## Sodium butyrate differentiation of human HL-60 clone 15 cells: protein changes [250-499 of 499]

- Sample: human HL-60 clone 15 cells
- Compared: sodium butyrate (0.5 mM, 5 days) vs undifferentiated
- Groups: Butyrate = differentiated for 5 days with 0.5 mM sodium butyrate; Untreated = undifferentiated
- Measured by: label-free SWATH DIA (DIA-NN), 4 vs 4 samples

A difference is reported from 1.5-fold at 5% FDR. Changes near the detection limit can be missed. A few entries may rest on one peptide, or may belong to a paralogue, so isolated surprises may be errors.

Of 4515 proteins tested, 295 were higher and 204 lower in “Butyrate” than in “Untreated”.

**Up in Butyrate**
- CASP1 Caspase-1 [P29466]; 1.9x, q=0.002
- ANXA6 Annexin A6 [P08133]; 1.9x, q=0.004
- ATP6V0A1 V-type proton ATPase 116 kDa subunit a 1 [Q93050]; 1.9x, q=0.01
- ARAP1 Arf-GAP with Rho-GAP domain, ANK repeat and PH domain-containing protein 1 [Q96P48]; 1.9x, q=0.002
- TMBIM6 Bax inhibitor 1 [P55061]; 1.9x, q=0.02
- BABAM1 BRISC and BRCA1-A complex member 1 [Q9NWV8]; 1.9x, q=0.003
- ITGB5 Integrin beta-5 [P18084]; 1.8x, q=0.001
- SDCBP Syntenin-1 [O00560]; 1.8x, q=0.004
- IL16 Pro-interleukin-16 [Q14005]; 1.8x, q=0.03
- ARHGAP18 Rho GTPase-activating protein 18 [Q8N392]; 1.8x, q=0.03
- HSDL2 Hydroxysteroid dehydrogenase-like protein 2 [Q6YN16]; 1.8x, q=0.002
- ANXA1 Annexin A1 [P04083]; 1.8x, q=0.001
- HPCAL1 Hippocalcin-like protein 1 [P37235]; 1.8x, q=0.001
- PBXIP1 Pre-B-cell leukemia transcription factor-interacting protein 1 [Q96AQ6]; 1.8x, q=0.003
- PLCB2 1-phosphatidylinositol 4,5-bisphosphate phosphodiesterase beta-2 [Q00722]; 1.8x, q=0.01
- ACTBL2 Beta-actin-like protein 2 [Q562R1]; 1.8x, q=0.007
- EML2 Echinoderm microtubule-associated protein-like 2 [O95834]; 1.8x, q=0.004
- ELF1 ETS-related transcription factor Elf-1 [P32519]; 1.8x, q=0.004
- TOR1B Torsin-1B [O14657]; 1.8x, q=0.03
- TBC1D23 TBC1 domain family member 23 [Q9NUY8]; 1.8x, q=0.004
- PLBD2 Putative phospholipase B-like 2 [Q8NHP8]; 1.8x, q=0.002
- MBOAT7 Membrane-bound acylglycerophosphatidylinositol O-acyltransferase MBOAT7 [Q96N66]; 1.8x, q=0.004
- LTA4H Leukotriene A-4 hydrolase [P09960]; 1.8x, q=0.001
- ABCC1 Multidrug resistance-associated protein 1 [P33527]; 1.8x, q=0.01
- RAB37 Ras-related protein Rab-37 [Q96AX2]; 1.8x, q=0.02
- RAB8B Ras-related protein Rab-8B [Q92930]; 1.8x, q=0.001
- HIBADH 3-hydroxyisobutyrate dehydrogenase, mitochondrial [P31937]; 1.8x, q=0.004
- RASSF5 Ras association domain-containing protein 5 [Q8WWW0]; 1.8x, q=0.05
- APBB1IP Amyloid beta A4 precursor protein-binding family B member 1-interacting protein [Q7Z5R6]; 1.8x, q=0.004
- PLGRKT Plasminogen receptor (KT) [Q9HBL7]; 1.8x, q=0.006
- LCP1 Plastin-2 [P13796]; 1.8x, q=0.001
- MICAL1 [F-actin]-monooxygenase MICAL1 [Q8TDZ2]; 1.8x, q=0.02
- YBX3/YBX1 Y-box-binding protein 3 [P16989]; 1.8x, q=0.009
- PLD1 Phospholipase D1 [Q13393]; 1.8x, q=0.01
- DYNLT3 Dynein light chain Tctex-type 3 [P51808]; 1.8x, q=0.03
- ABRAXAS2 BRISC complex subunit Abraxas 2 [Q15018]; 1.8x, q=0.04
- CAPZA1 F-actin-capping protein subunit alpha-1 [P52907]; 1.8x, q=0.001
- HLA-B/HLA-H/HLA-A/… HLA class I histocompatibility antigen, B alpha chain [P01889]; 1.8x, q=0.001
- GPX1 Glutathione peroxidase 1 [P07203]; 1.7x, q=0.004
- CFL1 Cofilin-1 [P23528]; 1.7x, q=0.0009
- PRKAR1A cAMP-dependent protein kinase type I-alpha regulatory subunit [P10644]; 1.7x, q=0.003
- HNRNPA1 Heterogeneous nuclear ribonucleoprotein A1 [P09651]; 1.7x, q=0.01
- GLO1 Lactoylglutathione lyase [Q04760]; 1.7x, q=0.007
- NCF1C/NCF1 Putative neutrophil cytosol factor 1C [A8MVU1]; 1.7x, q=0.001
- GRN Progranulin [P28799]; 1.7x, q=0.004
- CPPED1 Serine/threonine-protein phosphatase CPPED1 [Q9BRF8]; 1.7x, q=0.007
- ATP6V1H V-type proton ATPase subunit H [Q9UI12]; 1.7x, q=0.009
- BRCC3 Lys-63-specific deubiquitinase BRCC36 [P46736]; 1.7x, q=0.04
- APOBR Apolipoprotein B receptor [Q0VD83]; 1.7x, q=0.005
- SEPTIN5 Septin-5 [Q99719]; 1.7x, q=0.03
- VKORC1 Vitamin K epoxide reductase complex subunit 1 [Q9BQB6]; 1.7x, q=0.02
- APAF1 Apoptotic protease-activating factor 1 [O14727]; 1.7x, q=0.02
- ITGAM Integrin alpha-M [P11215]; 1.7x, q=0.03
- EZR/MSN/RDX Ezrin [P15311]; 1.7x, q=0.001
- TPP1 Tripeptidyl-peptidase 1 [O14773]; 1.7x, q=0.004
- MTPN Myotrophin [P58546]; 1.7x, q=0.006
- COTL1 Coactosin-like protein [Q14019]; 1.7x, q=0.002
- SWAP70 Switch-associated protein 70 [Q9UH65]; 1.7x, q=0.002
- MPP1 55 kDa erythrocyte membrane protein [Q00013]; 1.7x, q=0.02
- BASP1 Brain acid soluble protein 1 [P80723]; 1.7x, q=0.002
- HEXB Beta-hexosaminidase subunit beta [P07686]; 1.7x, q=0.02
- H2AC21 Histone H2A type 2-B [Q8IUE6]; 1.7x, q=0.005
- TLE3 Transducin-like enhancer protein 3 [Q04726]; 1.7x, q=0.003
- ATP6V1B2 V-type proton ATPase subunit B, brain isoform [P21281]; 1.7x, q=0.002
- PSAP Prosaposin [P07602]; 1.7x, q=0.003
- CIRBP Cold-inducible RNA-binding protein [Q14011]; 1.7x, q=0.005
- CRLF3 Cytokine receptor-like factor 3 [Q8IUI8]; 1.7x, q=0.02
- HSD17B4 Peroxisomal multifunctional enzyme type 2 [P51659]; 1.7x, q=0.001
- ASRGL1 Isoaspartyl peptidase/L-asparaginase [Q7L266]; 1.7x, q=0.02
- TRIQK Triple QxxK/R motif-containing protein [Q629K1]; 1.7x, q=0.01
- PPM1F Protein phosphatase 1F [P49593]; 1.7x, q=0.01
- ACOT9 Acyl-coenzyme A thioesterase 9, mitochondrial [Q9Y305]; 1.7x, q=0.03
- LASP1 LIM and SH3 domain protein 1 [Q14847]; 1.7x, q=0.004
- VAPB/VAPA Vesicle-associated membrane protein-associated protein B/C [O95292]; 1.7x, q=0.002
- CD300LF CMRF35-like molecule 1 [Q8TDQ1]; 1.7x, q=0.02
- CHP1 Calcineurin B homologous protein 1 [Q99653]; 1.7x, q=0.02
- GORASP2 Golgi reassembly-stacking protein 2 [Q9H8Y8]; 1.7x, q=0.005
- NIPSNAP1 Protein NipSnap homolog 1 [Q9BPW8]; 1.7x, q=0.004
- ATP6V1D V-type proton ATPase subunit D [Q9Y5K8]; 1.7x, q=0.007
- RIN3 Ras and Rab interactor 3 [Q8TB24]; 1.6x, q=0.02
- BIN2 Bridging integrator 2 [Q9UBW5]; 1.6x, q=0.007
- PCMT1 Protein-L-isoaspartate(D-aspartate) O-methyltransferase [P22061]; 1.6x, q=0.003
- WBP2 WW domain-binding protein 2 [Q969T9]; 1.6x, q=0.008
- ARL8A/ARL8B ADP-ribosylation factor-like protein 8A [Q96BM9]; 1.6x, q=0.001
- MYH9 Myosin-9 [P35579]; 1.6x, q=0.002
- CCS Copper chaperone for superoxide dismutase [O14618]; 1.6x, q=0.007
- CHI3L1 Chitinase-3-like protein 1 [P36222]; 1.6x, q=0.007
- BABAM2 BRISC and BRCA1-A complex member 2 [Q9NXR7]; 1.6x, q=0.01
- H2AC4/H2AZ1/H2AC20/… Histone H2A type 1-B/E [P04908]; 1.6x, q=0.001
- ATP6V1A V-type proton ATPase catalytic subunit A [P38606]; 1.6x, q=0.003
- ACSL1 Long-chain-fatty-acid--CoA ligase 1 [P33121]; 1.6x, q=0.01
- IQGAP2 Ras GTPase-activating-like protein IQGAP2 [Q13576]; 1.6x, q=0.005
- RAP1A Ras-related protein Rap-1A [P62834]; 1.6x, q=0.03
- PKM Pyruvate kinase PKM [P14618]; 1.6x, q=0.002
- GNS N-acetylglucosamine-6-sulfatase [P15586]; 1.6x, q=0.005
- HSDL1 Inactive hydroxysteroid dehydrogenase-like protein 1 [Q3SXM5]; 1.6x, q=0.04
- TWF2 Twinfilin-2 [Q6IBS0]; 1.6x, q=0.004
- BRD3 Bromodomain-containing protein 3 [Q15059]; 1.6x, q=0.03
- STK17B Serine/threonine-protein kinase 17B [O94768]; 1.6x, q=0.006
- IL18 Interleukin-18 [Q14116]; 1.6x, q=0.01
- HEXIM1 Protein HEXIM1 [O94992]; 1.6x, q=0.02
- PNPLA6 Patatin-like phospholipase domain-containing protein 6 [Q8IY17]; 1.6x, q=0.03
- RAB5C Ras-related protein Rab-5C [P51148]; 1.6x, q=0.02
- PECAM1 Platelet endothelial cell adhesion molecule [P16284]; 1.6x, q=0.04
- ARL8B ADP-ribosylation factor-like protein 8B [Q9NVJ2]; 1.6x, q=0.002
- NAGK N-acetyl-D-glucosamine kinase [Q9UJ70]; 1.6x, q=0.02
- STAT5A/STAT5B Signal transducer and activator of transcription 5A [P42229]; 1.6x, q=0.008
- TKFC Triokinase/FMN cyclase [Q3LXA3]; 1.6x, q=0.007
- RPL31 Large ribosomal subunit protein eL31 [P62899]; 1.6x, q=0.005
- SAMSN1 SAM domain-containing protein SAMSN-1 [Q9NSI8]; 1.6x, q=0.01
- FLOT2 Flotillin-2 [Q14254]; 1.6x, q=0.01
- GNAI2 Guanine nucleotide-binding protein G(i) subunit alpha-2 [P04899]; 1.6x, q=0.002
- CTSA Lysosomal protective protein [P10619]; 1.6x, q=0.004
- PLIN3 Perilipin-3 [O60664]; 1.6x, q=0.003
- PTPRA/PTPRE Receptor-type tyrosine-protein phosphatase alpha [P18433]; 1.6x, q=0.007
- RAB8A/RAB8B Ras-related protein Rab-8A [P61006]; 1.6x, q=0.006
- PLS1 Plastin-1 [Q14651]; 1.6x, q=0.02
- S100A4 Protein S100-A4 [P26447]; 1.6x, q=0.003
- TUBB4B Tubulin beta-4B chain [P68371]; 1.6x, q=0.001
- ARPC1A Actin-related protein 2/3 complex subunit 1A [Q92747]; 1.6x, q=0.003
- CAP1 Adenylyl cyclase-associated protein 1 [Q01518]; 1.6x, q=0.004
- GUSB Beta-glucuronidase [P08236]; 1.6x, q=0.003
- CDC42 Cell division control protein 42 homolog [P60953]; 1.6x, q=0.003
- ACO1 Cytoplasmic aconitate hydratase [P21399]; 1.6x, q=0.05
- ARHGAP25 Rho GTPase-activating protein 25 [P42331]; 1.6x, q=0.02
- PFN1 Profilin-1 [P07737]; 1.6x, q=0.001
- MBD2 Methyl-CpG-binding domain protein 2 [Q9UBB5]; 1.6x, q=0.02
- PCYT1A Choline-phosphate cytidylyltransferase A [P49585]; 1.6x, q=0.02
- SUN2 SUN domain-containing protein 2 [Q9UH99]; 1.6x, q=0.008
- RAB3C Ras-related protein Rab-3C [Q96E17]; 1.6x, q=0.004
- CTBS Di-N-acetylchitobiase [Q01459]; 1.6x, q=0.02
- RAB27A Ras-related protein Rab-27A [P51159]; 1.6x, q=0.002
- SORL1 Sortilin-related receptor [Q92673]; 1.6x, q=0.01
- ZYX Zyxin [Q15942]; 1.6x, q=0.003
- PRG2 Bone marrow proteoglycan [P13727]; 1.5x, q=0.002
- VAT1 Synaptic vesicle membrane protein VAT-1 homolog [Q99536]; 1.5x, q=0.003
- ACSL4 Long-chain-fatty-acid--CoA ligase 4 [O60488]; 1.5x, q=0.004
- PTPN12 Tyrosine-protein phosphatase non-receptor type 12 [Q05209]; 1.5x, q=0.02
- LSP1 Lymphocyte-specific protein 1 [P33241]; 1.5x, q=0.008
- SUB1 Activated RNA polymerase II transcriptional coactivator p15 [P53999]; 1.5x, q=0.002
- PDE6D Retinal rod rhodopsin-sensitive cGMP 3',5'-cyclic phosphodiesterase subunit delta [O43924]; 1.5x, q=0.04
- LAMTOR5 Ragulator complex protein LAMTOR5 [O43504]; 1.5x, q=0.02
- PTPRJ Receptor-type tyrosine-protein phosphatase eta [Q12913]; 1.5x, q=0.02
- MYO1F Unconventional myosin-If [O00160]; 1.5x, q=0.004
- SQSTM1 Sequestosome-1 [Q13501]; 1.5x, q=0.02
- LIMS1 LIM and senescent cell antigen-like-containing domain protein 1 [P48059]; 1.5x, q=0.007
- S100A11 Protein S100-A11 [P31949]; 1.5x, q=0.004
- ARRB2 Beta-arrestin-2 [P32121]; 1.5x, q=0.01
- PCDHGA9/PCDHGA8 Protocadherin gamma-A9 [Q9Y5G4]; 1.5x, q=0.02
- GDAP2 Ganglioside-induced differentiation-associated protein 2 [Q9NXN4]; 1.5x, q=0.04
- NIT1 Deaminated glutathione amidase [Q86X76]; 1.5x, q=0.02
- FGD3 FYVE, RhoGEF and PH domain-containing protein 3 [Q5JSP0]; 1.5x, q=0.01
- ATP2A3 Sarcoplasmic/endoplasmic reticulum calcium ATPase 3 [Q93084]; 1.5x, q=0.003
- RHOG Rho-related GTP-binding protein RhoG [P84095]; 1.5x, q=0.006
- RASAL3 RAS protein activator like-3 [Q86YV0]; 1.5x, q=0.01
- VASP Vasodilator-stimulated phosphoprotein [P50552]; 1.5x, q=0.004
- FHL3 Four and a half LIM domains protein 3 [Q13643]; 1.5x, q=0.01
- MSN Moesin [P26038]; 1.5x, q=0.003
- ARPC1B Actin-related protein 2/3 complex subunit 1B [O15143]; 1.5x, q=0.002
- ARHGAP45 Rho GTPase-activating protein 45 [Q92619]; 1.5x, q=0.01
- CTSC Dipeptidyl peptidase 1 [P53634]; 1.5x, q=0.02
- NAMPT Nicotinamide phosphoribosyltransferase [P43490]; 1.5x, q=0.005
- CORO1B Coronin-1B [Q9BR76]; 1.5x, q=0.02
- ARL3 ADP-ribosylation factor-like protein 3 [P36405]; 1.5x, q=0.01
- MYL12B/MYL9 Myosin regulatory light chain 12B [O14950]; 1.5x, q=0.002
- YKT6 Synaptobrevin homolog YKT6 [O15498]; 1.5x, q=0.005
- BRD4 Bromodomain-containing protein 4 [O60885]; 1.5x, q=0.03
- ANKRD44 Serine/threonine-protein phosphatase 6 regulatory ankyrin repeat subunit B [Q8N8A2]; 1.5x, q=0.01
- SEC22B Vesicle-trafficking protein SEC22b [O75396]; 1.5x, q=0.003
- MOB4 MOB-like protein phocein [Q9Y3A3]; 1.5x, q=0.03

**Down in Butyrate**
- DNAAF5 Dynein axonemal assembly factor 5 [Q86Y56]; 1.7x, q=0.004
- XPO5 Exportin-5 [Q9HAV4]; 1.7x, q=0.02
- TAX1BP1 Tax1-binding protein 1 [Q86VP1]; 1.7x, q=0.02
- RRP12 RRP12-like protein [Q5JTH9]; 1.7x, q=0.006
- TIMM50 Mitochondrial import inner membrane translocase subunit TIM50 [Q3ZCQ8]; 1.7x, q=0.002
- ECPAS Proteasome adapter and scaffold protein ECM29 [Q5VYK3]; 1.7x, q=0.004
- MTHFR Methylenetetrahydrofolate reductase (NADPH) [P42898]; 1.7x, q=0.04
- BAG2 BAG family molecular chaperone regulator 2 [O95816]; 1.7x, q=0.003
- CEBPZ CCAAT/enhancer-binding protein zeta [Q03701]; 1.7x, q=0.02
- WDR74 WD repeat-containing protein 74 [Q6RFH5]; 1.7x, q=0.03
- NOP2 28S rRNA (cytosine(4447)-C(5))-methyltransferase [P46087]; 1.7x, q=0.004
- SMC4 Structural maintenance of chromosomes protein 4 [Q9NTJ3]; 1.7x, q=0.005
- DIAPH2 Protein diaphanous homolog 2 [O60879]; 1.7x, q=0.03
- SRM Spermidine synthase [P19623]; 1.7x, q=0.002
- QTRT1 Queuine tRNA-ribosyltransferase catalytic subunit 1 [Q9BXR0]; 1.7x, q=0.004
- DEGS1 Sphingolipid delta(4)-desaturase DES1 [O15121]; 1.7x, q=0.02
- COMMD2 COMM domain-containing protein 2 [Q86X83]; 1.7x, q=0.02
- MYBBP1A Myb-binding protein 1A [Q9BQG0]; 1.7x, q=0.01
- NDUFB11 NADH dehydrogenase [ubiquinone] 1 beta subcomplex subunit 11, mitochondrial [Q9NX14]; 1.7x, q=0.01
- NDC1 Nucleoporin NDC1 [Q9BTX1]; 1.7x, q=0.05
- PCYT2 Ethanolamine-phosphate cytidylyltransferase [Q99447]; 1.6x, q=0.01
- MTFP1 Mitochondrial fission process protein 1 [Q9UDX5]; 1.6x, q=0.02
- MEPCE 7SK snRNA methylphosphate capping enzyme [Q7L2J0]; 1.6x, q=0.003
- MBD3 Methyl-CpG-binding domain protein 3 [O95983]; 1.6x, q=0.03
- NCAPG Condensin complex subunit 3 [Q9BPX3]; 1.6x, q=0.04
- PNO1 RNA-binding protein PNO1 [Q9NRX1]; 1.6x, q=0.03
- CKAP2 Cytoskeleton-associated protein 2 [Q8WWK9]; 1.6x, q=0.02
- HSPH1 Heat shock protein 105 kDa [Q92598]; 1.6x, q=0.003
- ALDOC Fructose-bisphosphate aldolase C [P09972]; 1.6x, q=0.02
- ATXN10 Ataxin-10 [Q9UBB4]; 1.6x, q=0.004
- PES1 Pescadillo homolog [O00541]; 1.6x, q=0.003
- CHD1L Chromodomain-helicase-DNA-binding protein 1-like [Q86WJ1]; 1.6x, q=0.007
- WDR36 WD repeat-containing protein 36 [Q8NI36]; 1.6x, q=0.008
- SLC43A3 Equilibrative nucleobase transporter 1 [Q8NBI5]; 1.6x, q=0.006
- DCUN1D5 DCN1-like protein 5 [Q9BTE7]; 1.6x, q=0.01
- DDX18 ATP-dependent RNA helicase DDX18 [Q9NVP1]; 1.6x, q=0.005
- PUM3 Pumilio homolog 3 [Q15397]; 1.6x, q=0.01
- FASN Fatty acid synthase [P49327]; 1.6x, q=0.002
- TMEM97 Sigma intracellular receptor 2 [Q5BJF2]; 1.6x, q=0.03
- SIGMAR1 Sigma non-opioid intracellular receptor 1 [Q99720]; 1.6x, q=0.004
- POLR1E DNA-directed RNA polymerase I subunit RPA49 [Q9GZS1]; 1.6x, q=0.005
- POLR1A DNA-directed RNA polymerase I subunit RPA1 [O95602]; 1.6x, q=0.02
- SCO2 Protein SCO2 homolog, mitochondrial [O43819]; 1.6x, q=0.03
- POLR1G DNA-directed RNA polymerase I subunit RPA34 [O15446]; 1.6x, q=0.03
- DDX21 Nucleolar RNA helicase 2 [Q9NR30]; 1.6x, q=0.006
- BCL7A/BCL7C B-cell CLL/lymphoma 7 protein family member A [Q4VC05]; 1.6x, q=0.03
- RCL1 RNA 3'-terminal phosphate cyclase-like protein [Q9Y2P8]; 1.6x, q=0.01
- MAD2L1 Mitotic spindle assembly checkpoint protein MAD2A [Q13257]; 1.6x, q=0.02
- NIFK MKI67 FHA domain-interacting nucleolar phosphoprotein [Q9BYG3]; 1.6x, q=0.007
- ACACA Acetyl-CoA carboxylase 1 [Q13085]; 1.6x, q=0.03
- NUDC Nuclear migration protein nudC [Q9Y266]; 1.6x, q=0.004
- SLC1A4 Neutral amino acid transporter A [P43007]; 1.6x, q=0.009
- COMMD9 COMM domain-containing protein 9 [Q9P000]; 1.6x, q=0.04
- SMARCC1 SWI/SNF complex subunit SMARCC1 [Q92922]; 1.6x, q=0.01
- MRPL49 Large ribosomal subunit protein mL49 [Q13405]; 1.6x, q=0.04
- TRIP13 Pachytene checkpoint protein 2 homolog [Q15645]; 1.6x, q=0.01
- MRPL22 Large ribosomal subunit protein uL22m [Q9NWU5]; 1.6x, q=0.03
- MRPL1 Large ribosomal subunit protein uL1m [Q9BYD6]; 1.6x, q=0.04
- CLPX ATP-dependent clpX-like chaperone, mitochondrial [O76031]; 1.6x, q=0.02
- WDR3 WD repeat-containing protein 3 [Q9UNX4]; 1.6x, q=0.01
- ABCF2 ATP-binding cassette sub-family F member 2 [Q9UG63]; 1.6x, q=0.005
- CBX5 Chromobox protein homolog 5 [P45973]; 1.6x, q=0.005
- CLCC1 Chloride channel CLIC-like protein 1 [Q96S66]; 1.6x, q=0.04
- HAT1 Histone acetyltransferase type B catalytic subunit [O14929]; 1.6x, q=0.01
- UBTF Nucleolar transcription factor 1 [P17480]; 1.5x, q=0.003
- TBL3 Transducin beta-like protein 3 [Q12788]; 1.5x, q=0.03
- PRTN3 Myeloblastin [P24158]; 1.5x, q=0.004
- XAB2 Pre-mRNA-splicing factor SYF1 [Q9HCS7]; 1.5x, q=0.03
- ALDH5A1 Succinate-semialdehyde dehydrogenase, mitochondrial [P51649]; 1.5x, q=0.04
- RRP9 U3 small nucleolar RNA-interacting protein 2 [O43818]; 1.5x, q=0.01
- CEACAM8 Cell adhesion molecule CEACAM8 [P31997]; 1.5x, q=0.004
- MSH6 DNA mismatch repair protein Msh6 [P52701]; 1.5x, q=0.01
- NOC2L Nucleolar complex protein 2 homolog [Q9Y3T9]; 1.5x, q=0.01
- TRMT2A tRNA (uracil-5-)-methyltransferase homolog A [Q8IZ69]; 1.5x, q=0.01
- MDN1 Midasin [Q9NU22]; 1.5x, q=0.03
- MSH2 DNA mismatch repair protein Msh2 [P43246]; 1.5x, q=0.006
- NOC3L Nucleolar complex protein 3 homolog [Q8WTT2]; 1.5x, q=0.04
- MRTO4 mRNA turnover protein 4 homolog [Q9UKD2]; 1.5x, q=0.007
- NOL11 Nucleolar protein 11 [Q9H8H0]; 1.5x, q=0.02
- HEATR1 HEAT repeat-containing protein 1 [Q9H583]; 1.5x, q=0.03